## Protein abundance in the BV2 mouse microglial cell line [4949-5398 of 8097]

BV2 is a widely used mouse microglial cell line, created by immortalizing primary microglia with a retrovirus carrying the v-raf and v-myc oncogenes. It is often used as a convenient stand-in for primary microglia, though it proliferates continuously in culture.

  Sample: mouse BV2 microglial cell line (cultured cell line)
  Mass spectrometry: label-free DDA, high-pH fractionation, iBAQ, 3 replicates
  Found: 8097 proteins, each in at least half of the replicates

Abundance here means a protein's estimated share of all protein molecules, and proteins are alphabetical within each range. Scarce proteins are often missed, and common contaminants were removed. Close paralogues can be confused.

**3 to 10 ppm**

| Gene | Accession |
| --- | --- |
| Abcb8 | Q9CXJ4 |
| Abhd6 | Q8R2Y0 |
| Adam15 | O88839 |
| Adamts1 | P97857 |
| Adat1 | Q9JHI2 |
| Adat3 | Q6PAT0 |
| Adprm | Q99KS6 |
| Aen | Q9CZI9 |
| Agpat2 | Q8K3K7 |
| Akap8l | Q9R0L7 |
| Akt2 | Q60823 |
| Aldh1l2 | Q8K009 |
| Alg3 | Q8K2A8 |
| Alg6 | Q3TAE8 |
| Alg9 | Q8VDI9 |
| Amz1 | Q8BVF9 |
| Ankrd54 | Q91WK7 |
| Anln | Q8K298 |
| Antkmt | Q501J2 |
| Ap1ar | E9PYF7 |
| Ap1g2 | O88512 |
| Ap4b1 | Q9WV76 |
| Ap4s1 | Q9WVL1 |
| Ap5m1 | Q8BJ63 |
| Arhgap24 | Q8C4V1 |
| Arhgap5 | P97393 |
| Ascc1 | Q9D8Z1 |
| Atf2 | P16951 |
| Atp6v0a2 | P15920 |
| Bad | Q61337 |
| Bet1l | O35153 |
| Bltp3b | A2RSJ4 |
| Bnip2 | O54940 |
| Borcs5 | Q9D920 |
| Braf | P28028 |
| Brap | Q99MP8 |
| Brat1 | Q8C3R1 |
| Brd3 | Q8K2F0 |
| Brd7 | O88665 |
| Bscl2 | Q9Z2E9 |
| Bud13 | Q8R149 |
| C5ar1 | P30993 |
| Calhm2 | Q8VEC4 |
| Camlg | P49070 |
| Camsap1 | A2AHC3 |
| Castor1 | Q9CWQ8 |
| Ccdc71l | E9Q4T4 |
| Ccdc90b | Q8C3X2 |
| Ccna2 | P51943 |
| Cd274 | Q9EP73 |
| Cdan1 | Q8CC12 |
| Cdc27 | A2A6Q5 |
| Cdca3 | Q99M54 |
| Cdkn1a | P39689 |
| Cebpe | Q6PZD9 |
| Cep170 | Q6A065 |
| Chd1 | P40201 |
| Chd2 | E9PZM4 |
| Chic2 | Q9D9G3 |
| Churc1 | Q6DG52 |
| Clec16a | Q80U30 |
| Clip2 | Q9Z0H8 |
| Cln5 | Q3UMW8 |
| Cmc4 | Q61908 |
| Cnot4 | Q8BT14 |
| Cnot8 | Q9D8X5 |
| Cnrip1 | Q5M8N0 |
| COA4 | Q8BT51 |
| Cox10 | Q8CFY5 |
| Cpne2 | P59108 |
| Crbn | Q8C7D2 |
| Crcp | O35427 |
| Cript | O70333 |
| Csnk1e | Q9JMK2 |
| Csnk1g1 | Q8BTH8 |
| Ctdspl2 | Q8BG15 |
| Ctnna1 | P26231 |
| Cxxc1 | Q9CWW7 |
| Cyb5r4 | Q3TDX8 |
| Cyfip2 | Q5SQX6 |
| Cyp51a1 | Q8K0C4 |
| Ddx28 | Q9CWT6 |
| Dennd11 | Q3UHG7 |
| Dennd1a | Q8K382 |
| Dennd2d | Q91VV4 |
| Derpc | P0CG14 |
| Dgkh | D3YXJ0 |
| Dguok | Q9QX60 |
| Dhrs11 | Q3U0B3 |
| Dhx35 | A2ACQ1 |
| Dhx8 | A2A4P0 |
| Dido1 | Q8C9B9 |
| Dmac2 | Q9D7K5 |
| Dmac2l | Q9CRA7 |
| Dock1 | Q8BUR4 |
| Dph7 | Q9CYU6 |
| Dpy19l1 | A6X919 |
| Dtnb | O70585 |
| Dtwd1 | Q9D8U7 |
| Dyrk1a | Q61214 |
| E2f4 | Q8R0K9 |
| Ears2 | Q9CXJ1 |
| Edem1 | Q925U4 |
| Edem3 | Q2HXL6 |
| Ehmt1 | Q5DW34 |
| Eif4e3 | Q9DBB5 |
| Eif4g3 | Q80XI3 |
| Elmod2 | Q8BGF6 |
| Eogt | Q8BYW9 |
| Eps8l2 | Q99K30 |
| Erc1 | Q99MI1 |
| Erlec1 | Q8VEH8 |
| Exd2 | Q8VEG4 |
| Exoc6b | A6H5Z3 |
| Fam3a | Q9D8T0 |
| Farp1 | F8VPU2 |
| Fbxl20 | Q9CZV8 |
| Fbxo32 | Q9CPU7 |
| Fbxo4 | Q8CHQ0 |
| Fchsd2 | Q3USJ8 |
| Fcsk | Q7TMC8 |
| Fez2 | Q6TYB5 |
| Fgd3 | O88842 |
| Fpgs | P48760 |
| Gab2 | Q9Z1S8 |
| Gabpb2 | P81069 |
| Gba2 | Q69ZF3 |
| Gcfc2 | Q8BKT3 |
| Gemin8 | Q8BHE1 |
| Get1 | Q8K0D7 |
| Ggcx | Q9QYC7 |
| Ggps1 | Q9WTN0 |
| Ghdc | Q99J23 |
| Gmeb2 | P58929 |
| Gnptab | Q69ZN6 |
| Golga1 | Q9CW79 |
| Golim4 | Q8BXA1 |
| Gpatch11 | Q3UFS4 |
| Gpr107 | Q8BUV8 |
| Gpr137b | Q8BNQ3 |
| Gpt2 | Q8BGT5 |
| Gramd1b | Q80TI0 |
| Gtse1 | Q8R080 |
| Hacd4 | A2AKM2 |
| Haus1 | Q8BHX1 |
| Hdac4 | Q6NZM9 |
| Hgh1 | Q8C3I8 |
| Hirip3 | Q8BLH7 |
| Hps6 | Q8BLY7 |
| Hycc1 | Q6P9N1 |
| Ica1 | P97411 |
| Il1rn | P25085 |
| Ino80c | Q8BHA0 |
| Inpp5b | Q8K337 |
| IntS13 | Q8QZV7 |
| Ints15 | Q8BGA7 |
| Ints2 | Q80UK8 |
| Ints8 | Q80V86 |
| Ipo13 | Q8K0C1 |
| Iqsec1 | Q8R0S2 |
| Irf2bp1 | Q8R3Y8 |
| Isoc2b | Q9DCC7 |
| Itfg1 | Q99KW9 |
| Itgal | P24063 |
| Jmy | Q9QXM1 |
| Katnb1 | Q8BG40 |
| Kctd9 | Q80UN1 |
| Kdm2a | P59997 |
| Kdm3b | Q6ZPY7 |
| Khdc4 | Q3TCX3 |
| Kif16b | B1AVY7 |
| Kif21b | Q9QXL1 |
| Kif22 | Q3V300 |
| Klhl9 | Q6ZPT1 |
| Lemd3 | Q9WU40 |
| Lgals8 | Q9JL15 |
| Lipt2 | Q9D009 |
| Lnx2 | Q91XL2 |
| Lrch1 | P62046 |
| Lrrc41 | Q8K1C9 |
| Lrrc75a | Q7TSF4 |
| Lrrc8d | Q8BGR2 |
| Ly86 | O88188 |
| Mad2l1bp | Q9DCX1 |
| Madd | Q80U28 |
| Malt1 | Q2TBA3 |
| Man1c1 | Q6NXK9 |
| Man2a2 | Q8BRK9 |
| Map3k7 | Q62073 |
| Mapkap1 | Q8BKH7 |
| Marf1 | Q8BJ34 |
| Mblac1 | Q8BWY4 |
| Mcemp1 | Q9D8U6 |
| Mcm3ap | Q9WUU9 |
| Mcur1 | Q9CXD6 |
| Med10 | Q9CXU0 |
| Med23 | Q80YQ2 |
| Med24 | Q99K74 |
| Mfn1 | Q811U4 |
| Mgme1 | Q9CXC3 |
| Mideas | E9Q2I4 |
| Milr1 | Q3TB92 |
| Mitf | Q08874 |
| Mkrn2 | Q9ERV1 |
| Mlf2 | Q99KX1 |
| Morc2a | Q69ZX6 |
| Morf4l2 | Q9R0Q4 |
| Mrgbp | Q9DAT2 |
| Mrm2 | Q9CPY0 |
| Mterf4 | Q8BVN4 |
| Mtif3 | Q9CZD5 |
| Mtmr10 | Q7TPM9 |
| Mtmr3 | Q8K296 |
| Mtmr6 | Q8VE11 |
| Mtr | A6H5Y3 |
| Myh14 | Q6URW6 |
| Myom3 | A2ABU4 |
| Nbeal2 | Q6ZQA0 |
| Nbn | Q9R207 |
| Ncapg2 | Q6DFV1 |
| Nckipsd | Q9ESJ4 |
| Ncoa3 | O09000 |
| Ndor1 | A2AI05 |
| Ndst1 | Q3UHN9 |
| Ndufab1 | Q9CR21 |
| Nectin2 | P32507 |
| Nemp1 | Q6ZQE4 |
| Nepro | Q8R2U2 |
| Nipbl | Q6KCD5 |
| Nme6 | O88425 |
| Nme7 | Q9QXL8 |
| Nmnat1 | Q9EPA7 |
| Nol12 | Q8BG17 |
| Nop53 | Q8BK35 |
| Nosip | Q9D6T0 |
| Nostrin | Q6WKZ7 |
| Nsun6 | Q7TS68 |
| Nudt1 | P53368 |
| Nudt16 | Q6P3D0 |
| Oma1 | Q9D8H7 |
| Orc1 | Q9Z1N2 |
| Orc5 | Q9WUV0 |
| Ormdl3 | Q9CPZ6 |
| Ostm1 | Q8BGT0 |
| P4ha2 | Q60716 |
| Paat | Q9D2Q3 |
| Pank3 | Q8R2W9 |
| Pank4 | Q80YV4 |
| Parg | O88622 |
| Parp14 | Q2EMV9 |
| Pdrg1 | P59048 |
| Pdzd11 | Q9CZG9 |
| Peak1 | Q69Z38 |
| Pex1 | Q5BL07 |
| Pex11a | Q9Z211 |
| Pex7 | P97865 |
| Pfkfb4 | Q6DTY7 |
| Pgm2l1 | Q8CAA7 |
| Phf10 | Q9D8M7 |
| Phf3 | B2RQG2 |
| Phlda3 | Q9WV95 |
| Pick1 | Q62083 |
| Pik3c2a | Q61194 |
| Pik3cg | Q9JHG7 |
| Pik3r2 | O08908 |
| Pithd1 | Q8BWR2 |
| Pitpnm1 | O35954 |
| Pkp2 | Q9CQ73 |
| Pkp4 | Q68FH0 |
| Pla2g7 | Q60963 |
| Plk1 | Q07832 |
| Plxnc1 | Q9QZC2 |
| Pml | Q60953 |
| Pnpla2 | Q8BJ56 |
| Polr3a | B2RXC6 |
| Polr3d | Q91WD1 |
| Polr3h | Q9D2C6 |
| Pphln1 | Q8K2H1 |
| Ppil2 | Q9D787 |
| Ppm1e | Q80TL0 |
| Ppp2r2d | Q925E7 |
| Ppp4r3b | Q922R5 |
| Prc1 | Q99K43 |
| Prkaa2 | Q8BRK8 |
| Prkch | P23298 |
| Prkci | Q62074 |
| Prmt9 | Q3U3W5 |
| Prorp | Q8JZY4 |
| Prpf18 | Q8BM39 |
| Psmc3ip | O35047 |
| Ptar1 | A0A494B9V8 |
| Ptdss1 | Q99LH2 |
| Ptdss2 | Q9Z1X2 |
| Ptgir | P43252 |
| Ptk2 | P34152 |
| Pttg1ip | Q8R143 |
| Q80WR5 | Q80WR5 |
| Q8C3W1 | Q8C3W1 |
| Q8K039 | Q8K039 |
| Qpctl | Q8BH73 |
| Qsox2 | Q3TMX7 |
| R3hcc1l | Q8BJM3 |
| R3hdm1 | E9Q9Q2 |
| Rab23 | P35288 |
| Rad51ap1 | Q8C551 |
| Rad9a | Q9Z0F6 |
| Ralbp1 | Q62172 |
| Rapgef1 | Q91ZZ2 |
| Rasal3 | Q8C2K5 |
| Rb1cc1 | Q9ESK9 |
| Rbck1 | Q9WUB0 |
| Rbfa | Q6P3B9 |
| Rbfox2/Rbfox1 | Q8BP71 |
| Rbis | Q0VG62 |
| Rbks | Q8R1Q9 |
| Rbm33 | Q9CXK9 |
| Rbmx2 | Q8R0F5 |
| Rcbtb1 | Q6NXM2 |
| Rcc1l | Q9CYF5 |
| Rell1 | Q8K2J7 |
| Rgp1 | Q8BHT7 |
| Rgs19 | Q9CX84 |
| Ric1 | Q69ZJ7 |
| Rnf128 | Q9D304 |
| Rnf185 | Q91YT2 |
| Rnf214 | Q8BFU3 |
| Rps6ka4 | Q9Z2B9 |
| Rps6kb1 | Q8BSK8 |
| Rsbn1 | Q80T69 |
| Rufy4 | Q3TYX8 |
| Samd4a | Q8CBY1 |
| Sap130 | Q8BIH0 |
| Saraf | Q8R3Q0 |
| Sbf1 | Q6ZPE2 |
| Scaf4 | Q7TSH6 |
| Scel | Q9EQG3 |
| Scrib | Q80U72 |
| Scyl3 | Q9DBQ7 |
| Selenoi | Q80TA1 |
| Senp1 | P59110 |
| Sestd1 | Q80UK0 |
| Setd6 | Q9CWY3 |
| Sfswap | Q3USH5 |
| Sft2d2 | Q8VD57 |
| Sfxn5 | Q925N0 |
| Siae | P70665 |
| Sidt2 | Q8CIF6 |
| Sirt1 | Q923E4 |
| Slc12a4 | Q9JIS8 |
| Slc25a30 | Q9CR58 |
| Slc25a40 | Q8BGP6 |
| Slc29a2 | Q61672 |
| Slc35e1 | Q8CD26 |
| Slc36a1 | Q8K4D3 |
| Slc38a9 | Q8BGD6 |
| Slc6a11 | P31650 |
| Slc9a6 | A1L3P4 |
| Smg1 | Q8BKX6 |
| Smug1 | Q6P5C5 |
| Smyd2 | Q8R5A0 |
| Snip1 | Q8BIZ6 |
| Snx10 | Q9CWT3 |
| Snx16 | Q8C080 |
| Sorbs1 | Q62417 |
| Sorl1 | O88307 |
| Sp140 | Q6NSQ5 |
| Spc25 | Q3UA16 |
| Sppl2a | Q9JJF9 |
| Srd5a3 | Q9WUP4 |
| St3gal5 | O88829 |
| St6galnac4 | Q9R2B6 |
| Stau2 | Q8CJ67 |
| Stk10 | O55098 |
| Stk11ip | Q3TAA7 |
| Stk17b | Q8BG48 |
| Strbp | Q91WM1 |
| Stx2 | Q00262 |
| Suds3 | Q8BR65 |
| Svil | Q8K4L3 |
| Synrg | Q5SV85 |
| Taf12 | Q8VE65 |
| Taf6l | Q8R2K4 |
| Tanc1 | Q0VGY8 |
| Tank | P70347 |
| Taok1 | Q5F2E8 |
| Tapt1 | Q4VBD2 |
| Tbc1d8b | A3KGB4 |
| Tbce | Q8CIV8 |
| Tceanc2 | Q8R2M0 |
| Tdrd3 | Q91W18 |
| Tec | P24604 |
| Terf2ip | Q91VL8 |
| Tgfbrap1 | Q3UR70 |
| Tgs1 | Q923W1 |
| Thap11 | Q9JJD0 |
| Tjap1 | Q9DCD5 |
| Tk1 | P04184 |
| Tle3 | Q08122 |
| Tln2 | Q71LX4 |
| Tm2d2 | Q8R0I4 |
| Tmem128 | Q9CZB9 |
| Tmem168 | Q91VX9 |
| Tmem222 | Q8BVA2 |
| Tmem50a | Q9CXL1 |
| Tmem68 | Q9D850 |
| Tmem87b | Q8BKU8 |
| Tnfrsf22 | Q9ER62 |
| Tnip1 | Q9WUU8 |
| Traf2 | P39429 |
| Trim65 | Q8BFW4 |
| Trit1 | Q80UN9 |
| Trnau1ap | Q80VC6 |
| Trpc4ap | Q9JLV2 |
| Trub1 | Q8C0D0 |
| Tsc2 | Q61037 |
| Tsc22d2 | E9Q7M2 |
| Tsen34 | Q8BMZ5 |
| Ttc39b | Q8BYY4 |
| Tuba4a | P68368 |
| Tut7 | Q5BLK4 |
| Uap1 | Q91YN5 |
| Ube2w | Q8VDW4 |
| Ucp2 | P70406 |
| Uevld | Q3U1V6 |
| Ufsp1 | Q9CZP0 |
| Ugt1a6 | Q64435 |
| Uqcc4 | Q6RUT7 |
| Usb1 | Q91W78 |
| Usp30 | Q3UN04 |
| Vnn1 | Q9Z0K8 |
| Wdfy3 | Q6VNB8 |
| Wdr54 | Q9R0D8 |
| Wdr76 | A6PWY4 |
| Xpo6 | Q924Z6 |
| Xpr1 | Q9Z0U0 |
| Xxylt1 | Q3U4G3 |
| Ythdc2 | B2RR83 |
| Zc3h8 | Q9JJ48 |
| Zcchc17 | Q9ESX4 |
| Zcchc24 | B2RVL6 |
| Zdhhc6 | Q9CPV7 |
| Zeb2 | Q9R0G7 |
| Zfand1 | Q8BFR6 |
| Zfand2b | Q91X58 |
| Zmiz1 | Q6P1E1 |
| Znf106 | O88466 |
| Znf22 | Q9ERU3 |
| Znf280c | Q6P3Y5 |
| Znf281 | Q99LI5 |
| Znhit6 | Q3UFB2 |